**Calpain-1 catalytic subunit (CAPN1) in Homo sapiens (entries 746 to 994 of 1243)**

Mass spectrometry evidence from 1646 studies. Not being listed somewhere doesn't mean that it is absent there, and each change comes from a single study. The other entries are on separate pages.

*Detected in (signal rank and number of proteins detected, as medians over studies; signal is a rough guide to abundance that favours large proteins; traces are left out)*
- NCI-H929 cells | #1500 of 8500 (1 study)
- BT40 cells | #1100 of 4600 (1 study)
- ChiPS4 cells | #990 of 3900 (1 study)
- ACHN cells | #930 of 3400 (1 study)
- ECRF24 cells | #920 of 3300 (1 study)
- tumor pericytes | #1200 of 5600 (1 study)
- KYSE-270 cells | #1500 of 8300 (1 study)
- GSC456 glioblastoma stem cells | #1400 of 7000 (1 study)
- MCF7-TR cells | #910 of 3100 (1 study)
- Ramos cells | #1100 of 4500 (5 studies, 750 to 1200)
- sperm | #940 of 3300 (8 studies, middle half 580 to 1100)
- iPSC-derived midbrain dopaminergic neurons | #1400 of 6800 (2 studies, 960 to 1800)
- AC16 cells | #1300 of 6500 (2 studies, 1300 to 1400)
- induced hepatocytes | #1300 of 5900 (1 study)
- SD-1 cells | #1300 of 5700 (1 study)
- B-ALL cells | #720 of 1800 (1 study)
- MD55A3 cells | #1500 of 7700 (1 study)
- PC-3 and PC-3M cells | #880 of 2600 (1 study)
- HMEC-1 cells | #990 of 3300 (1 study)
- muscle-tendon tissue | #940 of 3000 (1 study)
- SNU-423 cells | #1400 of 6600 (1 study)
- ventricular zone | #880 of 2600 (1 study)
- BEAS-2B cells | #1200 of 5100 (2 studies, 750 to 1700)
- granulosa cells | #1100 of 4000 (4 studies, 900 to 1200)
- LN-18 cells | #830 of 2300 (1 study)
- C-28/I2 cells | #1100 of 3800 (1 study)
- iPSC-derived midbrain progenitor cells | #1400 of 6700 (1 study)
- myotubes | #890 of 2500 (3 studies, 500 to 1000)
- neural progenitor cells | #1300 of 5700 (5 studies, 610 to 1900)
- Huh7 cells (Homo sapiens with Severe acute respiratory syndrome coronavirus 2) | #1400 of 5900 (2 studies, 1000 to 1700)
- Huh7 cells (Homo sapiens with SARS coronavirus) | #1400 of 6500 (1 study)
- brain organoids (Homo sapiens with Oropouche virus) | #1300 of 5200 (1 study)
- blood serum | #560 of 980 (2 studies, 430 to 700)
- SeAx cells | #1100 of 3500 (1 study)
- H1792 cells | #980 of 2900 (1 study)
- ACH-3P cells | #930 of 2600 (1 study)
- 293T cells | #1300 of 5400 (2 studies, 940 to 1800)
- intrahepatic cholangiocarcinoma cell lines | #950 of 2700 (1 study)
- hCMEC/D3 cells | #1400 of 5500 (2 studies, 1000 to 1700)
- embryoid bodies | #1600 of 7200 (1 study)
- A375R cells | #1400 of 5600 (1 study)
- 786-O cells | #810 of 1900 (2 studies, 500 to 1100)
- HPB-ALL cells | #1100 of 3200 (1 study)
- HFE145 cells | #910 of 2400 (1 study)
- N/TERT-1 keratinocytes | #1600 of 6900 (1 study)
- medial ganglionic eminence | #520 of 760 (1 study)
- amygdala | #790 of 1700 (1 study)
- BPH1 cells | #760 of 1600 (1 study)
- temporal lobe | #1200 of 3800 (1 study)
- neural stem cells | #1800 of 8400 (2 studies)
- T-ALL cells | #1300 of 4800 (2 studies, 1300 to 1400)
- NUGC-4 cells | #930 of 2300 (1 study)
- K029A cells | #1600 of 6600 (1 study)
- HEK293 cells | #1500 of 6000 (46 studies, middle half 990 to 1900)
- diffuse intrinsic pontine glioma cells | #990 of 2600 (1 study)
- spinal cord | #560 of 820 (1 study)
- AC16 cells (Homo sapiens with Severe acute respiratory syndrome coronavirus 2) | #1300 of 4400 (1 study)
- telencephalic organoids | #1500 of 5900 (1 study)
- AMO-1 cells | #1200 of 3900 (2 studies, 980 to 1500)
- menstrual blood-derived mesenchymal stem cells | #720 of 1300 (1 study)
- SK-N-SH cells (Homo sapiens with West Nile virus) | #1100 of 3200 (1 study)
- double-positive cells | #1500 of 5800 (1 study)
- 22Rv1 cells | #1400 of 5100 (8 studies, middle half 1200 to 1600)
- Hs68 cells | #690 of 1200 (1 study)
- bone marrow plasma cells | #1400 of 4900 (2 studies, 1300 to 1500)
- SK-N-SH cells | #1200 of 3300 (1 study)
- Patu-T cells | #1100 of 2800 (1 study)
- testis | #1600 of 5700 (1 study)
- HCT-15 cells | #1600 of 5900 (2 studies, 180 to 3000)
- SK-N-SH cells (Homo sapiens with Japanese encephalitis virus) | #1200 of 3200 (1 study)
- SUP-T1 cells | #1100 of 2700 (2 studies, 920 to 1200)
- SK-N-BE(2) cells | #1700 of 6600 (2 studies, 730 to 2600)
- NCI-H1650 cells | #1200 of 3300 (1 study)
- iPSC-derived cardiac cells | #1700 of 6800 (1 study)
- HEK293T cells | #1500 of 5500 (41 studies, middle half 1300 to 2000)
- 143B cells | #1400 of 4500 (1 study)
- SiHa cells | #790 of 1400 (1 study)
- SK-MEL-2 cells | #1700 of 6600 (1 study)
- urine | #1000 of 2200 (5 studies, 250 to 1600)
- WPMY-1 cells | #1200 of 3100 (1 study)
- T2 cells | #1500 of 4700 (1 study)
- MKN45 cells | #1100 of 2400 (1 study)
- prefrontal cortex | #880 of 1600 (3 studies, 620 to 930)
- HEK293 Flp-In cells | #2000 of 8400 (1 study)
- C1R cells | #1000 of 2200 (1 study)
- prostate tumor xenograft | #860 of 1500 (1 study)
- MDA-MB-435 cells | #1000 of 2000 (1 study)
- OMM2.5 cells | #1300 of 3400 (1 study)
- intracellular in epithelial cells (Pseudomonas aeruginosa with Homo sapiens) | #1500 of 4200 (1 study)
- BT12 cells | #1100 of 2400 (1 study)
- glioblastoma stem cells | #1300 of 3400 (1 study)
- cultured adipocytes | #1800 of 6000 (1 study)
- PANC-1 and stellate cell co-culture | #1100 of 2200 (1 study)
- Huh7 xenograft tumor (Homo sapiens with Mus musculus) | #1500 of 4400 (1 study)
- H1975 cells | #1300 of 3000 (1 study)
- embryo | #810 of 1200 (1 study)
- dorsolateral prefrontal cortex | #1300 of 2800 (1 study)
- HK-2 cells (Homo sapiens with Severe acute respiratory syndrome coronavirus 2) | #1500 of 4300 (1 study)
- H1688 cells | #1100 of 2200 (1 study)
- H4 neuroglioma cells | #1400 of 3500 (1 study)
- mammary xenograft tumor (Homo sapiens with Mus musculus) | #2200 of 8100 (1 study)
- DAOY cells | #1800 of 5900 (2 studies, 1500 to 2200)
- CHME3 cells | #1500 of 3800 (1 study)
- neurons | #1800 of 5800 (1 study)
- tumor-associated macrophages | #1700 of 4700 (2 studies, 330 to 3000)
- ERα-CALUX cells | #1700 of 4700 (1 study)
- NCI-H23 cells | #1900 of 6100 (2 studies, 1900 to 2000)
- cardiac microtissue | #1400 of 3300 (1 study)
- SK-N-SH cells (Homo sapiens with Severe acute respiratory syndrome coronavirus 2) | #1700 of 4600 (1 study)
- SU-DIPGXIII cells | #1300 of 2600 (1 study)
- pluripotent stem cell-derived neurons | #1600 of 4100 (1 study)
- SUIT-2.028 cells | #1100 of 1700 (1 study)
- feces (microbial community with Homo sapiens) | #1000 of 1600 (1 study)
- Flp-In 293 cells | #2300 of 7700 (1 study)
- RD cells (Homo sapiens with Enterovirus A71) | #1400 of 2600 (1 study)
- H1944 cells | #1400 of 2700 (1 study)
- T-REx-293 cells | #2300 of 7100 (2 studies, 1300 to 3200)
- MAST109 cells | #2500 of 8700 (1 study)
- cortical neurons | #1200 of 2200 (1 study)
- brainstem organoids | #1500 of 3000 (1 study)
- RH36 cells | #1800 of 4300 (1 study)
- imBMEP-A cells | #1600 of 3500 (1 study)
- HMC3 cells | #2400 of 8100 (2 studies, 1600 to 3300)
- epithelial cells | #1400 of 2900 (1 study)
- OMM2.3 cells | #1600 of 3300 (1 study)
- Huh-7 Lunet cells | #1400 of 2700 (1 study)
- Expi293F cells | #1600 of 3400 (1 study)
- patient-derived glioblastoma cells | #1800 of 4100 (1 study)
- KCNR cells | #2700 of 8700 (1 study)
- Huh7 cells (Homo sapiens with Zika virus) | #1300 of 1800 (1 study)
- HSC-6 cells | #1700 of 3200 (1 study)
- breast cell lines | #1500 of 2300 (1 study)
- HK-2 cells | #2100 of 4600 (2 studies, 1300 to 3000)
- neural stem cell spheroids | #1600 of 2600 (1 study)
- HCC827 cells | #2200 of 4500 (2 studies, 360 to 3900)
- naive pluripotent stem cells | #2100 of 4300 (1 study)
- SCC-25 cells | #1800 of 3300 (1 study)
- Mast97 cells | #3100 of 8700 (1 study)
- BeWo b30 cells | #2100 of 4000 (1 study)
- BE(2)-C cells | #2500 of 5400 (2 studies, 2300 to 2600)
- IMR-32 cells | #2000 of 3200 (1 study)
- HD-MB03 cells | #2300 of 4300 (2 studies, 1600 to 3100)
- Flp-In T-REx 293 cells | #3300 of 8300 (1 study)
- neuroblastoma cells | #2200 of 3800 (1 study)
- NBL-S cells | #2300 of 3900 (1 study)
- SK-N-BE(2) cells (Homo sapiens with Human alphaherpesvirus 3) | #2700 of 5600 (1 study)
- frontal lobe | #2000 of 3000 (1 study)
- pheochromocytoma cells | #2200 of 3600 (1 study)
- SK-MEL-239 cells | #2500 of 4700 (1 study)
- NLF cells | #2400 of 3600 (1 study)
- 2-cell embryo | #3600 of 6100 (1 study)
- germinal vesicle oocytes | #4200 of 6000 (1 study)

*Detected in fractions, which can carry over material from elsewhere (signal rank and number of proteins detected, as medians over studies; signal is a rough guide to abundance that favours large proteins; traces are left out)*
- RT4 cells, amyloid fraction | #50 of 1300 (1 study)
- pancreatic cancer cell lines, cell surface | #85 of 3600 (1 study)
- salivary pellicle, pellicle | #32 of 450 (1 study)
- fibroblasts, cytosol (Homo sapiens with Murine respirovirus) | #160 of 5900 (1 study)
- fibroblasts, cytosol | #160 of 6100 (1 study)
- bronchoalveolar lavage fluid, depleted of abundant proteins | #110 of 1700 (1 study)
- salivary pellicle, 3-min pellicle | #50 of 350 (1 study)
- spinal cord, synaptoneurosomes | #220 of 5500 (1 study)
- ASC52telo cells, extracellular vesicles | #180 of 3700 (1 study)
- LS1034 cells, culture medium | #240 of 5700 (1 study)
- pancreatic cancer cell lines, nucleus | #180 of 2800 (1 study)
- platelets, secretome | #150 of 1900 (1 study)
- red blood cells, membranes | #110 of 1100 (1 study)
- plasma cells, cell surface | #210 of 3500 (1 study)
- DiFi cells, supermeres | #120 of 1100 (2 studies, 95 to 150)
- platelets, extracellular vesicles | #110 of 810 (1 study)
- K562 cells, NP-40-soluble fraction | #280 of 5400 (1 study)
- HNSCC cell lines, culture medium | #210 of 3000 (1 study)
- appendix, lysosome-enriched fraction | #200 of 2100 (1 study)
- skin, cellular extract | #160 of 1500 (1 study)
- keratinocytes, integrin adhesion complexes | #160 of 1500 (1 study)
- blood, depleted of abundant proteins | #120 of 710 (1 study)
- hemodialysis filter membrane eluate, eluate | #150 of 1000 (1 study)
- gastric mucus, mucus | #150 of 970 (1 study)
- 16HBE14o- cells, extracellular vesicles | #140 of 830 (1 study)
- leukocyte- and platelet-rich fibrin, culture medium | #150 of 900 (1 study)
- MCF10A cells, extracellular vesicles | #240 of 2100 (1 study)
- saliva, extracellular vesicles | #160 of 900 (2 studies, 36 to 280)
- MCF7 cells, cytosol | #150 of 810 (1 study)
- angular gyrus, Sarkosyl-soluble fraction | #360 of 4000 (1 study)
- bronchial epithelial cells, mucus | #360 of 4000 (1 study)
- MOLM-14 cells, extracellular vesicles | #300 of 2800 (1 study)
- cerebrospinal fluid, extracellular vesicles | #120 of 470 (1 study)
- foreskin fibroblasts, cytoplasm | #440 of 5900 (1 study)
- BxPC-3 cells, culture medium | #290 of 2600 (1 study)
- LNCaP cells, extracellular vesicles | #360 of 3800 (1 study)
- DOK cells, migrasomes | #280 of 2300 (1 study)
- blood plasma, extracellular vesicles | #270 of 2000 (4 studies, 240 to 300)
- HCT116 cells, membranes | #370 of 3800 (1 study)
- L363 cells, cell surface | #330 of 3000 (1 study)
- pancreatic cancer cell lines, culture medium | #330 of 2900 (2 studies, 75 to 590)
- Ewing sarcoma xenograft tumors, plasma membrane (Homo sapiens with Mus musculus) | #260 of 1800 (1 study)
- engineered vascular tissue, soluble extract | #550 of 8100 (1 study)
- Huh7 cells, cytoplasm | #470 of 5700 (1 study)
- MDA-MB-468 cells, culture medium | #310 of 2400 (1 study)
- seminal plasma, extracellular vesicles | #300 of 2200 (1 study)
- nasal epithelial cells, mucus | #400 of 4000 (1 study)
- HPDE cells, culture medium | #290 of 2000 (1 study)
- blood plasma, depleted of abundant proteins | #280 of 1800 (6 studies, 130 to 570)
- BEL-1 cells, cell surface | #320 of 2300 (1 study)
- lung, soluble fraction | #320 of 2300 (1 study)
- brain microvascular endothelial cells, extracellular vesicles | #310 of 2200 (2 studies, 220 to 400)
- engineered vascular tissue, ECM-enriched extract (guanidine) | #590 of 7800 (1 study)
- middle frontal gyrus, membranes | #280 of 1700 (1 study)
- MCF-7 cells, extracellular vesicles | #310 of 2100 (3 studies, 290 to 330)
- neutrophils, cytosol | #260 of 1500 (1 study)
- KG-1a cells, SMA-resistant membranes | #350 of 2700 (1 study)
- HBEC34-KT cells, culture medium | #490 of 5000 (1 study)
- skin, soluble ECM extract | #180 of 700 (1 study)
- colorectal cancer organoids, culture medium | #440 of 3700 (1 study)
- metastatic melanoma tissue, extracellular vesicles | #570 of 6000 (1 study)
- MEG-01 cells, secretome | #360 of 2300 (1 study)
- neutrophils, neutrophil extracellular traps | #190 of 640 (1 study)
- P493-6 cells, membranes | #400 of 2700 (1 study)
- PANC-1 cells, extracellular vesicles | #390 of 2500 (1 study)
- 3D bone model, culture medium | #370 of 2300 (1 study)
- 16HBE14o- cells, microvesicles | #480 of 3800 (1 study)
- urine, extracellular vesicles | #320 of 1600 (4 studies, 250 to 820)
- trophectoderm stem cells, extracellular vesicles | #380 of 2300 (1 study)
- BJ fibroblasts, protein aggregates | #310 of 1500 (1 study)
- NCI-H358 cells in decellularized lung scaffold, extracellular matrix extract (Homo sapiens with Rattus norvegicus) | #430 of 3000 (1 study)
- DiFi cells, extracellular nanoparticles | #290 of 1300 (1 study)
- HT-29 cells, culture medium | #380 of 2200 (1 study)
- AMO-1 cells, cell surface | #420 of 2600 (1 study)
- cerebral cortex, microvessels | #630 of 6100 (1 study)
- keratinocytes, culture medium | #280 of 1200 (1 study)
- BEAS-2B cells, cytoplasm | #510 of 3800 (1 study)
- MDA-MB-231 cells, sheddome supernatant | #370 of 2100 (1 study)
- MDA-MB-231 cells, cytosol | #540 of 4200 (1 study)
- HUVEC, culture medium | #470 of 3100 (1 study)
- HT-29 cells, extracellular vesicles | #400 of 2300 (1 study)
- 16HBE14o- cells, microvesicles (Homo sapiens with Mycobacteroides abscessus) | #570 of 4500 (1 study)
- fetal cortex cerebroids, insoluble extracellular matrix fraction | #430 of 2500 (1 study)
- SiHa cells, cytoplasm | #400 of 2200 (1 study)
- skin, amyloid fibril extract | #380 of 1900 (1 study)
- ARH-77 cells, cell surface | #440 of 2500 (1 study)
- HCT116 cells, cytoplasm | #480 of 3000 (2 studies, 86 to 870)
- KOPN-8 cells, cell surface | #410 of 2100 (1 study)
- NCI-H358 tumoroids, extracellular matrix extract | #440 of 2500 (1 study)
- angular gyrus, sarkosyl-insoluble fraction | #770 of 7500 (1 study)
- virions (Human betaherpesvirus 5 with Homo sapiens) | #430 of 2300 (2 studies, 430 to 440)
- cerebral cortex, synaptoneurosomes | #660 of 5400 (1 study)
- RS4;11 cells, cell surface | #470 of 2600 (1 study)
- PC-3 cells, extracellular vesicles | #540 of 3600 (1 study)
- white matter, extracellular vesicles | #540 of 3500 (1 study)
- AGS cells, extracellular vesicles (Homo sapiens with Helicobacter pylori) | #370 of 1600 (1 study)
- REH cells, cell surface | #440 of 2300 (1 study)